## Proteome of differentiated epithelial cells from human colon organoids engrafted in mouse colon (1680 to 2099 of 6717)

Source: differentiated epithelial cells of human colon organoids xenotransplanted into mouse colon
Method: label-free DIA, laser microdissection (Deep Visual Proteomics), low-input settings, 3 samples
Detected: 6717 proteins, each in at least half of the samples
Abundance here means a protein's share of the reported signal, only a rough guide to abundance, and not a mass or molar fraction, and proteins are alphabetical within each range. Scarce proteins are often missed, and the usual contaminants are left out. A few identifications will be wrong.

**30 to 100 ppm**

ABHD10
ABHD12
ABLIM1
ABR
ACAA1
ACAD10
ACAD8
ACOT11
ACOT13
ACOT9
ACSF2
ACSF3
ACTL6A
ADAM10
ADAR
ADK
ADRM1
AEBP1
AGK
AGL
AGMAT
AIDA
AK4
ALDH16A1
ALDH5A1
ALDOC
ALG5
ANO10
ANP32E
AP1G2
AP2A2
AP3D1
AP3S1
APPL1
ARFGAP3
ARHGEF1
ARHGEF16
ARL8B
ARRB1
ATP2B1
ATP6AP1
ATP8B1
ATXN2L
B2M
BCAS2
BCAT2
BCL2L2
BPNT1
BTF3
BZW2
CA2
CALML4
CANT1
CARHSP1
CASK
CASP6
CBS
CC2D1A
CCDC47
CCDC6
CCS
CDC5L
CDK5RAP3
CEACAM7
CEP350
CES2
CHD4
CHID1
CHMP1B
CHMP2B
CIAPIN1
CISD1
CISD2
CIT
CLIP1
CLNS1A
CMC1
COG4
COG6
COL14A1
COL7A1
COPS3
COPS4
CORO1A
CPD
CPSF1
CROCC
CSNK2A1
CST6
CSTF2
CTBS
CYRIB
CYSTM1
DAZAP1
DBT
DCDC2
DCTN3
DDAH2
DDRGK1
DDX19A
DDX23
DECR2
DIAPH1
DKC1
DNAJA1
DNAJC10
DPM1
DUSP23
DYNC1LI1
DYNC1LI2
DYNLRB1
ECM1
ECPAS
EDC4
EEA1
EHHADH
EIF2A
EIF2B5
EIF4G2
EIF5B
ELAPOR1
EMC8
ENDOG
EPB41L1
EPS15
EPS15L1
F13A1
FABP4
FAHD1
FAM136A
FARSA
FBXL8
FDFT1
FEN1
FERMT2
FKBP11
FKBP9
FMO5
FN3KRP
FUT3
G3BP2
GALM
GALNT3
GALNT5
GAR1
GATC
GCA
GCDH
GDPD3
GIPC1
GLUL
GMPPA
GNAQ
GNB2
GNL1
GOLPH3L
GOPC
GPRC5A
GPS1
GPX3
GRIPAP1
GRK2
GRPEL1
GSDMD
GSTA1
HABP2
HGS
HLA-C
HMGCS1
HMGN1
IGF2BP2
IGF2R
IL36G
ILKAP
IMPA1
IMPA2
INTS7
IPO4
IPO5
IPO7
IPO9
ITGA2
ITGA7
ITGAV
ITM2C
ITPK1
ITPR3
JPT2
KIAA1217
KLK5
KNOP1
KRT7
LAMA2
LAMA3
LCLAT1
LGALSL
LNPK
LSM2
LSM4
LSM6
LSR
LUC7L3
MACROH2A2
MAN1A1
MAN2A1
MANF
MAP2K1
MAP2K3
MARCKSL1
MAVS
MBOAT7
MCM4
MCTS1
METAP1
MGLL
MGST3
MICAL1
MINK1
MLH1
MLPH
MMAB
MOB1A
MPZL1
MRPL19
MRPL20
MRPL40
MRPL50
MRPL58
MRPS16
MRPS18A
MRPS2
MRPS22
MRPS23
MRPS24
MRPS31
MT-ATP6
MTREX
MYCBP
NADSYN1
NAXD
NCEH1
NDUFA12
NDUFB1
NDUFB2
NDUFB6
NEDD4L
NHSL3
NIT1
NOLC1
NPC2
NSFL1C
NSUN2
NT5C3A
NUMB
NUP155
OCIAD2
ORMDL3
OXSR1
PCK1
PCNT
PCYT1A
PDCD5
PDHX
PDLIM3
PFDN1
PFDN5
PIGS
PIP4K2C
PITHD1
PITPNA
PITPNB
PLAA
PLEKHA6
PLEKHJ1
PLIN3
PLPP2
PMPCA
PNN
POLR1D
POLR2B
PON1
PPID
PPIE
PPIH
PPL
PPP1CC
PPP3R1
PREB
PRKAG1
PRR15
PSIP1
PSMB8
PSMD9
PTCD3
PTK7
PTMS
PTPN11
PTPN23
PYY
QDPR
RAB3D
RABGGTA
RAD23A
RAD50
RALB
RANBP2
RANGAP1
RASAL1
RBBP4
RBM4B
RCN1
RDH13
RDH14
REP15
RER1
REXO2
RMDN1
RMDN3
RPA1
RPIA
RPS17
RPS23
RPS27
RRAS
RRM2
RRS1
SARG
SART3
SCRIB
SDR9C7
SEC11C
SEC24A
SEC24D
SENP1
SEPTIN8
SERPINA12
SERPING1
SF3B6
SGSM3
SH3D21
SH3GLB1
SHTN1
SLC25A10
SLC2A1
SLC30A7
SLC39A11
SLC3A2
SMARCC2
SMARCD2
SMTN
SNRPA
SNX27
SNX5
SORT1
SPAG9
SRCIN1
SRRM1
SRSF10
SRSF11
SRSF5
SSH3
SSX2IP
ST6GALNAC1
STAT3
STIM1
STK39
STX4
SUN2
SUPT4H1
SYNE2
SYNPO
TACO1
TAGLN3
TANC1
TANC2
TBRG4
THBS1
TIMM9
TIPRL
TJP3
TLN2
TMA7
TMEM256
TMEM63B
TMEM87A
TMLHE
TMT1B
TNPO3
TOM1L2
TOMM22
TOP2B
TPMT
TPPP
TPT1
TRA2A
TRAF3IP1
TRIOBP
TTC38
TTLL12
TUBG1
TUT4
TXLNA
UAP1
UBA2
UBQLN1
UBTF
UBXN1
UCHL5
UFD1
UGT2A3
UNC45A
UNC80
USP6NL
USP9X
VAMP3
VANGL1
WARS1
WBP2
ZC3HAV1
ZMPSTE24